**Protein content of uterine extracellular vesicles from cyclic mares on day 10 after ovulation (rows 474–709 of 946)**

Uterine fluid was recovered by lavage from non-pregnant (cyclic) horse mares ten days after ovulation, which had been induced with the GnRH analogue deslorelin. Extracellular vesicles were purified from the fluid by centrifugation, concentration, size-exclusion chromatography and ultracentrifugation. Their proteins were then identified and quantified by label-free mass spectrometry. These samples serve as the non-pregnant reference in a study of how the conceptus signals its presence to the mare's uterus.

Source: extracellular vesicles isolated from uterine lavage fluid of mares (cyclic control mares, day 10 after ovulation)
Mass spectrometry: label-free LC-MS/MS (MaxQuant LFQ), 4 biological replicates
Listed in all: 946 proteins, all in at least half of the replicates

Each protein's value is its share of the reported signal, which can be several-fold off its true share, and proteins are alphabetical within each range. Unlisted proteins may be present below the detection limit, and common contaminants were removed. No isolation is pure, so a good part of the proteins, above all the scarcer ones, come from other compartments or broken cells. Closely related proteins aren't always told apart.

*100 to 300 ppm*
{"gene or accession": "NP_001075958.1", "protein": "2-5-oligoadenylate synthase 1"}
{"gene or accession": "NP_001129077.1", "protein": "selenoprotein P precursor"}
{"gene or accession": "NP_001137426.1", "protein": "pigment epithelium-derived factor precursor"}
{"gene or accession": "NP_001157362.1", "protein": "40S ribosomal protein S26"}
{"gene or accession": "NP_001240767.1", "protein": "ras-related protein Rap-1b"}
{"gene or accession": "NP_001271468.1", "protein": "polymeric immunoglobulin receptor precursor"}
{"gene or accession": "NP_001295889.1", "protein": "ras-related protein Rab-18"}
{"gene or accession": "NP_001296253.1", "protein": "hsc70-interacting protein"}
{"gene or accession": "TIMP3", "protein": "Metalloproteinase inhibitor 3"}
{"gene or accession": "TMSB4", "protein": "Thymosin beta-4"}
{"gene or accession": "XP_001488416.1", "protein": "T-complex protein 1 subunit eta"}
{"gene or accession": "XP_001489401.1", "protein": "transforming growth factor beta-2 isoform X2"}
{"gene or accession": "XP_001489419.3", "protein": "D-dopachrome decarboxylase"}
{"gene or accession": "XP_001489791.1", "protein": "granulins isoform X1"}
{"gene or accession": "XP_001490652.1", "protein": "proteasome activator complex subunit 2"}
{"gene or accession": "XP_001490881.2", "protein": "serpin B4"}
{"gene or accession": "XP_001491317.1", "protein": "protein XRP2"}
{"gene or accession": "XP_001492092.1", "protein": "60S ribosomal protein L32"}
{"gene or accession": "XP_001492353.2", "protein": "prostaglandin E synthase 3"}
{"gene or accession": "XP_001492938.1", "protein": "phosphomannomutase 2"}
{"gene or accession": "XP_001493687.3", "protein": "lysosome-associated membrane glycoprotein 2 isoform X3"}
{"gene or accession": "XP_001493944.5", "protein": "phospholipid phosphatase 1 isoform X2"}
{"gene or accession": "XP_001494420.2", "protein": "ADP-ribosylation factor-like protein 15"}
{"gene or accession": "XP_001494663.1", "protein": "60S ribosomal protein L15"}
{"gene or accession": "XP_001494815.5", "protein": "leukotriene A-4 hydrolase isoform X1"}
{"gene or accession": "XP_001495212.1", "protein": "60S ribosomal protein L21"}
{"gene or accession": "XP_001497114.1", "protein": "40S ribosomal protein S18"}
{"gene or accession": "XP_001497792.3", "protein": "26S proteasome non-ATPase regulatory subunit 2"}
{"gene or accession": "XP_001498388.1", "protein": "plasma protease C1 inhibitor"}
{"gene or accession": "XP_001498459.1", "protein": "26S proteasome regulatory subunit 6B"}
{"gene or accession": "XP_001499298.1", "protein": "60S ribosomal protein L23a"}
{"gene or accession": "XP_001499464.1", "protein": "T-complex protein 1 subunit zeta"}
{"gene or accession": "XP_001499589.1", "protein": "T-complex protein 1 subunit theta"}
{"gene or accession": "XP_001500222.3", "protein": "TOM1-like protein 1"}
{"gene or accession": "XP_001500538.1", "protein": "lactoylglutathione lyase"}
{"gene or accession": "XP_001500552.3", "protein": "plasminogen isoform X1"}
{"gene or accession": "XP_001500635.2", "protein": "T-complex protein 1 subunit epsilon"}
{"gene or accession": "XP_001500774.1", "protein": "leucine zipper transcription factor-like protein 1"}
{"gene or accession": "XP_001500782.3", "protein": "aldose reductase"}
{"gene or accession": "XP_001503113.1", "protein": "40S ribosomal protein S25"}
{"gene or accession": "XP_001503270.2", "protein": "multiple inositol polyphosphate phosphatase 1 isoform X1"}
{"gene or accession": "XP_001503394.2", "protein": "retinoid-inducible serine carboxypeptidase"}
{"gene or accession": "XP_001504953.1", "protein": "60S ribosomal protein L27a"}
{"gene or accession": "XP_001914805.5", "protein": "cell cycle control protein 50A"}
{"gene or accession": "XP_001917443.1", "protein": "keratin, type I cytoskeletal 19"}
{"gene or accession": "XP_003362438.1", "protein": "60S ribosomal protein L19"}
{"gene or accession": "XP_003362441.1", "protein": "60S ribosomal protein L23"}
{"gene or accession": "XP_003364394.1", "protein": "abl interactor 1 isoform X17"}
{"gene or accession": "XP_003365779.1", "protein": "costars family protein ABRACL"}
{"gene or accession": "XP_005596335.2", "protein": "carcinoembryonic antigen-related cell adhesion molecule 1 isoform X1"}
{"gene or accession": "XP_005607313.1", "protein": "peflin"}
{"gene or accession": "XP_005608304.2", "protein": "T-cell immunomodulatory protein"}
{"gene or accession": "XP_005608891.1", "protein": "phosphoglucomutase-2"}
{"gene or accession": "XP_005610161.1", "protein": "protein S100-A13"}
{"gene or accession": "XP_005610163.2", "protein": "protein S100-A2"}
{"gene or accession": "XP_005610417.1", "protein": "glutathione S-transferase Mu 3"}
{"gene or accession": "XP_005611006.1", "protein": "retinoic acid-induced protein 3"}
{"gene or accession": "XP_005612511.1", "protein": "merlin isoform X2"}
{"gene or accession": "XP_005614086.1", "protein": "adhesion G-protein coupled receptor G2"}
{"gene or accession": "XP_005614765.1", "protein": "claudin-3"}
{"gene or accession": "XP_005615207.2", "protein": "histidine triad nucleotide-binding protein 1"}
{"gene or accession": "XP_005615240.2", "protein": "acid sphingomyelinase-like phosphodiesterase 3b isoform X1"}
{"gene or accession": "XP_014586123.1", "protein": "ubiquitin-conjugating enzyme E2 D2 isoform X2"}
{"gene or accession": "XP_014587119.1", "protein": "aminoacylase-1 isoform X1"}
{"gene or accession": "XP_014590968.1", "protein": "FRAS1-related extracellular matrix protein 1 isoform X1"}
{"gene or accession": "XP_014594432.2", "protein": "protein cordon-bleu isoform X3"}
{"gene or accession": "XP_014595564.2", "protein": "guanine nucleotide-binding protein G(I)/G(S)/G(O) subunit gamma-5"}
{"gene or accession": "XP_014596627.1", "protein": "resistin"}
{"gene or accession": "XP_023472349.1", "protein": "E3 ubiquitin-protein ligase TRAF7 isoform X5"}
{"gene or accession": "XP_023472424.1", "protein": "disintegrin and metalloproteinase domain-containing protein 10 isoform X2"}
{"gene or accession": "XP_023472730.1", "protein": "peptidyl-glycine alpha-amidating monooxygenase isoform X8"}
{"gene or accession": "XP_023473142.1", "protein": "copper transport protein ATOX1"}
{"gene or accession": "XP_023474631.1", "protein": "MOB kinase activator 1A isoform X1"}
{"gene or accession": "XP_023474895.1", "protein": "epithelial cell adhesion molecule isoform X2"}
{"gene or accession": "XP_023476077.1", "protein": "glycosyltransferase 8 domain-containing protein 1 isoform X1"}
{"gene or accession": "XP_023476785.1", "protein": "coatomer subunit beta"}
{"gene or accession": "XP_023476867.1", "protein": "profilin-2 isoform X1"}
{"gene or accession": "XP_023477541.1", "protein": "dedicator of cytokinesis protein 9 isoform X22"}
{"gene or accession": "XP_023479485.1", "protein": "beta-1,4-galactosyltransferase 4"}
{"gene or accession": "XP_023481039.1", "protein": "prostaglandin E2 receptor EP2 subtype-like"}
{"gene or accession": "XP_023481251.1", "protein": "gamma-interferon-inducible lysosomal thiol reductase"}
{"gene or accession": "XP_023481441.1", "protein": "embigin"}
{"gene or accession": "XP_023481851.1", "protein": "destrin isoform X1"}
{"gene or accession": "XP_023482525.1", "protein": "probable phospholipid-transporting ATPase IIA isoform X1"}
{"gene or accession": "XP_023483839.1", "protein": "acyl-coenzyme A thioesterase 1 isoform X2"}
{"gene or accession": "XP_023484063.1", "protein": "tandem C2 domains nuclear protein isoform X3"}
{"gene or accession": "XP_023484168.1", "protein": "tryptophan--tRNA ligase, cytoplasmic"}
{"gene or accession": "XP_023484419.1", "protein": "guanine nucleotide-binding protein G(I)/G(S)/G(O) subunit gamma-10"}
{"gene or accession": "XP_023484509.1", "protein": "V-type proton ATPase subunit G 1"}
{"gene or accession": "XP_023485009.1", "protein": "60S ribosomal protein L7a"}
{"gene or accession": "XP_023485520.1", "protein": "endoplasmic reticulum resident protein 44 isoform X1"}
{"gene or accession": "XP_023485750.1", "protein": "ras-related protein Rab-3B isoform X2"}
{"gene or accession": "XP_023487479.1", "protein": "tetratricopeptide repeat protein 38 isoform X1"}
{"gene or accession": "XP_023487978.1", "protein": "ATP-dependent 6-phosphofructokinase, platelet type isoform X1"}
{"gene or accession": "XP_023488711.1", "protein": "T-complex protein 1 subunit alpha isoform X2"}
{"gene or accession": "XP_023491286.1", "protein": "60S ribosomal protein L11 isoform X2"}
{"gene or accession": "XP_023491871.1", "protein": "V-type proton ATPase subunit B, brain isoform"}
{"gene or accession": "XP_023492802.1", "protein": "copine-2 isoform X1"}
{"gene or accession": "XP_023492960.1", "protein": "cadherin-1"}
{"gene or accession": "XP_023493440.1", "protein": "alcohol dehydrogenase class-3"}
{"gene or accession": "XP_023493650.1", "protein": "annexin A3"}
{"gene or accession": "XP_023494115.1", "protein": "heparan sulfate glucosamine 3-O-sulfotransferase 1"}
{"gene or accession": "XP_023494483.1", "protein": "synaptic vesicular amine transporter"}
{"gene or accession": "XP_023494796.1", "protein": "cerebral cavernous malformations 2 protein isoform X3"}
{"gene or accession": "XP_023495987.1", "protein": "protein S100-A10 isoform X1"}
{"gene or accession": "XP_023496828.1", "protein": "disintegrin and metalloproteinase domain-containing protein 15 isoform X5"}
{"gene or accession": "XP_023498562.1", "protein": "serine/threonine-protein kinase 25 isoform X2"}
{"gene or accession": "XP_023499318.1", "protein": "natural resistance-associated macrophage protein 2 isoform X4"}
{"gene or accession": "XP_023499474.1", "protein": "poly(rC)-binding protein 2 isoform X33"}
{"gene or accession": "XP_023499845.1", "protein": "septin-2"}
{"gene or accession": "XP_023499997.1", "protein": "inorganic pyrophosphatase"}
{"gene or accession": "XP_023500779.1", "protein": "sortilin-related receptor"}
{"gene or accession": "XP_023501847.1", "protein": "ras-related protein R-Ras2 isoform X1"}
{"gene or accession": "XP_023503526.1", "protein": "katanin p60 ATPase-containing subunit A-like 2 isoform X7"}
{"gene or accession": "XP_023504665.1", "protein": "protein MAL2"}
{"gene or accession": "XP_023505815.1", "protein": "carbonic anhydrase-related protein 11 isoform X2"}
{"gene or accession": "XP_023505840.1", "protein": "nucleobindin-1"}
{"gene or accession": "XP_023505927.1", "protein": "ras-related protein R-Ras"}
{"gene or accession": "XP_023506872.1", "protein": "syntaxin-7 isoform X3"}
{"gene or accession": "XP_023507709.1", "protein": "septin-9 isoform X5"}
{"gene or accession": "XP_023508394.1", "protein": "LIM and SH3 domain protein 1 isoform X1"}
{"gene or accession": "XP_023508423.1", "protein": "importin subunit beta-1"}
{"gene or accession": "XP_023508885.1", "protein": "flotillin-2 isoform X1"}
{"gene or accession": "XP_023508967.1", "protein": "adapter molecule crk isoform X4"}
{"gene or accession": "XP_023509011.1", "protein": "platelet-activating factor acetylhydrolase IB subunit alpha"}
{"gene or accession": "XP_023509921.1", "protein": "vacuolar protein sorting-associated protein 37C isoform X2"}
{"gene or accession": "XP_023510049.1", "protein": "ubiquitin thioesterase OTUB1"}
{"gene or accession": "XP_023510505.1", "protein": "GTPase HRas isoform X1"}
{"gene or accession": "XP_023511070.1", "protein": "actin-related protein 2/3 complex subunit 1B isoform X2"}

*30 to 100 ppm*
{"id": "NP_001093231.1", "protein": "peptidyl-prolyl cis-trans isomerase B"}
{"id": "NP_001139361.1", "protein": "glycogen phosphorylase, liver form"}
{"id": "NP_001152806.2", "protein": "clathrin light chain A"}
{"id": "NP_001159951.1", "protein": "glutathione peroxidase 1"}
{"id": "NP_001230074.1", "protein": "vimentin"}
{"id": "NP_001239505.1", "protein": "60S acidic ribosomal protein P0"}
{"id": "NP_001296099.1", "protein": ""}
{"id": "NP_001304178.1", "protein": "alpha-1-antiproteinase 2-like precursor"}
{"id": "XP_001488980.1", "protein": "bifunctional glutamate/proline--tRNA ligase isoform X2"}
{"id": "XP_001489400.1", "protein": "vitamin D-binding protein"}
{"id": "XP_001489754.1", "protein": "V-type proton ATPase subunit E 1"}
{"id": "XP_001490877.1", "protein": "calponin-3"}
{"id": "XP_001491200.1", "protein": "60S ribosomal protein L30"}
{"id": "XP_001491320.1", "protein": "proteasome subunit alpha type-6 isoform X2"}
{"id": "XP_001491550.2", "protein": "disintegrin and metalloproteinase domain-containing protein 9 isoform X1"}
{"id": "XP_001492282.4", "protein": "glucose-6-phosphate 1-dehydrogenase isoform X2"}
{"id": "XP_001493856.3", "protein": "secretory carrier-associated membrane protein 2 isoform X1"}
{"id": "XP_001494711.1", "protein": "fermitin family homolog 2 isoform X4"}
{"id": "XP_001494837.1", "protein": "transcobalamin-2 isoform X2"}
{"id": "XP_001495343.1", "protein": "proteolipid protein 2"}
{"id": "XP_001495410.2", "protein": "40S ribosomal protein S5"}
{"id": "XP_001495578.2", "protein": "15 kDa protein B"}
{"id": "XP_001495909.1", "protein": "synaptobrevin homolog YKT6"}
{"id": "XP_001499422.1", "protein": "proteasome subunit beta type-1"}
{"id": "XP_001501152.1", "protein": "C1GALT1-specific chaperone 1"}
{"id": "XP_001502098.3", "protein": "60S ribosomal protein L35"}
{"id": "XP_001502421.1", "protein": "vesicular integral-membrane protein VIP36 isoform X1"}
{"id": "XP_001502503.1", "protein": "apolipoprotein A-IV"}
{"id": "XP_001503266.1", "protein": "alpha-soluble NSF attachment protein"}
{"id": "XP_001503846.1", "protein": "apolipoprotein A-II"}
{"id": "XP_001504847.1", "protein": "ras-related protein Rab-5B"}
{"id": "XP_001504999.3", "protein": "40S ribosomal protein S13"}
{"id": "XP_001914753.3", "protein": "catalase isoform X1"}
{"id": "XP_001914838.1", "protein": "26S proteasome regulatory subunit 7"}
{"id": "XP_001915138.2", "protein": "6-phosphogluconolactonase"}
{"id": "XP_001917552.3", "protein": "cytoplasmic dynein 1 light intermediate chain 1"}
{"id": "XP_001918089.1", "protein": "proteasome subunit alpha type-5 isoform X1"}
{"id": "XP_001918125.2", "protein": "60S ribosomal protein L10a"}
{"id": "XP_001918259.2", "protein": "heat shock 70 kDa protein 4 isoform X1"}
{"id": "XP_003364338.1", "protein": "target of Myb protein 1 isoform X3"}
{"id": "XP_003364782.1", "protein": "slit homolog 2 protein isoform X4"}
{"id": "XP_005597335.1", "protein": "26S proteasome regulatory subunit 8 isoform X2"}
{"id": "XP_005598404.1", "protein": "glutathione S-transferase P"}
{"id": "XP_005601929.1", "protein": "alpha-2-HS-glycoprotein"}
{"id": "XP_005602507.1", "protein": "prosaposin isoform X3"}
{"id": "XP_005603160.1", "protein": "leucine-rich repeat-containing protein 57"}
{"id": "XP_005603239.1", "protein": "purine nucleoside phosphorylase"}
{"id": "XP_005604639.1", "protein": "E3 ubiquitin-protein ligase Itchy homolog"}
{"id": "XP_005610096.1", "protein": "farnesyl pyrophosphate synthase isoform X2"}
{"id": "XP_005613224.1", "protein": "V-type proton ATPase subunit H isoform X2"}
{"id": "XP_014585080.2", "protein": "triokinase/FMN cyclase"}
{"id": "XP_014586200.1", "protein": "casein kinase I isoform X7"}
{"id": "XP_014586536.1", "protein": "charged multivesicular body protein 3 isoform X2"}
{"id": "XP_014587647.1", "protein": "solute carrier family 15 member 1"}
{"id": "XP_014588020.1", "protein": "cytoplasmic dynein 1 intermediate chain 2 isoform X5"}
{"id": "XP_014590186.1", "protein": "ribosyldihydronicotinamide dehydrogenase"}
{"id": "XP_014593267.1", "protein": "serine/threonine-protein phosphatase 2A 55 kDa regulatory subunit B alpha isoform isoform X1"}
{"id": "XP_014594108.1", "protein": "serine/threonine-protein phosphatase 2B catalytic subunit alpha isoform isoform X4"}
{"id": "XP_014596920.1", "protein": "myeloperoxidase"}
{"id": "XP_023472025.1", "protein": "tropomyosin alpha-1 chain isoform X19"}
{"id": "XP_023472767.1", "protein": "alpha-1,3-mannosyl-glycoprotein 2-beta-N-acetylglucosaminyltransferase"}
{"id": "XP_023472807.1", "protein": "heterogeneous nuclear ribonucleoprotein H isoform X6"}
{"id": "XP_023473455.1", "protein": "serine/threonine-protein phosphatase 2A catalytic subunit alpha isoform isoform X8"}
{"id": "XP_023473456.1", "protein": "S-phase kinase-associated protein 1"}
{"id": "XP_023474799.1", "protein": "T-complex protein 1 subunit delta"}
{"id": "XP_023475602.1", "protein": "cytosolic 10-formyltetrahydrofolate dehydrogenase"}
{"id": "XP_023476465.1", "protein": "60S ribosomal protein L14"}
{"id": "XP_023477654.1", "protein": "lysosome-associated membrane glycoprotein 1"}
{"id": "XP_023478001.1", "protein": "signal transducer and activator of transcription 1-alpha/beta"}
{"id": "XP_023479329.1", "protein": "serine/threonine-protein kinase PAK 2"}
{"id": "XP_023479586.1", "protein": "leukocyte surface antigen CD47 isoform X3"}
{"id": "XP_023479769.1", "protein": "vitamin K-dependent protein S isoform X2"}
{"id": "XP_023482039.1", "protein": "casein kinase II subunit alpha"}
{"id": "XP_023482304.1", "protein": "proto-oncogene tyrosine-protein kinase Src isoform X3"}
{"id": "XP_023482382.1", "protein": "adenosine deaminase isoform X2"}
{"id": "XP_023482513.1", "protein": "partitioning defective 6 homolog beta"}
{"id": "XP_023482627.1", "protein": "proteasome subunit alpha type-7"}
{"id": "XP_023483233.1", "protein": "dnaJ homolog subfamily A member 1"}
{"id": "XP_023484455.1", "protein": "B box and SPRY domain-containing protein isoform X1"}
{"id": "XP_023485200.1", "protein": "endoplasmic reticulum mannosyl-oligosaccharide 1,2-alpha-mannosidase"}
{"id": "XP_023485624.1", "protein": "podocan"}
{"id": "XP_023485975.1", "protein": "transmembrane protease serine 2"}
{"id": "XP_023486088.1", "protein": "UMP-CMP kinase"}
{"id": "XP_023488523.1", "protein": "heterogeneous nuclear ribonucleoprotein U isoform X3"}
{"id": "XP_023489582.1", "protein": "filamin-A isoform X2"}
{"id": "XP_023489979.1", "protein": "tetraspanin-7"}
{"id": "XP_023490306.1", "protein": "cytoplasmic FMR1-interacting protein 1-like"}
{"id": "XP_023490441.1", "protein": "40S ribosomal protein S4, X isoform"}
{"id": "XP_023492663.1", "protein": "vacuolar protein sorting-associated protein 35"}
{"id": "XP_023492672.1", "protein": "dnaJ homolog subfamily A member 2 isoform X2"}
{"id": "XP_023494953.1", "protein": "krev interaction trapped protein 1 isoform X2"}
{"id": "XP_023496719.1", "protein": "T-lymphocyte surface antigen Ly-9"}
{"id": "XP_023497365.1", "protein": "tissue factor"}
{"id": "XP_023497947.1", "protein": "solute carrier organic anion transporter family member 1A2 isoform X4"}
{"id": "XP_023497963.1", "protein": "von Willebrand factor isoform X1"}
{"id": "XP_023499379.1", "protein": "keratin, type II cytoskeletal 8"}
{"id": "XP_023499525.1", "protein": "diacylglycerol kinase alpha isoform X3"}
{"id": "XP_023499756.1", "protein": "T-complex protein 1 subunit beta"}
{"id": "XP_023500146.1", "protein": "guanine nucleotide-binding protein G(I)/G(S)/G(O) subunit gamma-7"}
{"id": "XP_023502571.1", "protein": "mitogen-activated protein kinase 1 isoform X1"}
{"id": "XP_023504760.1", "protein": "CMP-N-acetylneuraminate-beta-galactosamide-alpha-2,3-sialyltransferase 1"}
{"id": "XP_023507491.1", "protein": "fatty acid synthase isoform X5"}
{"id": "XP_023507522.1", "protein": "palmitoleoyl-protein carboxylesterase NOTUM"}
{"id": "XP_023507538.1", "protein": "protein disulfide-isomerase"}
{"id": "XP_023508943.1", "protein": "carboxypeptidase D"}
{"id": "XP_023509213.1", "protein": "eukaryotic translation initiation factor 5A-1"}
{"id": "XP_023510576.1", "protein": "AP-2 complex subunit alpha-2 isoform X3"}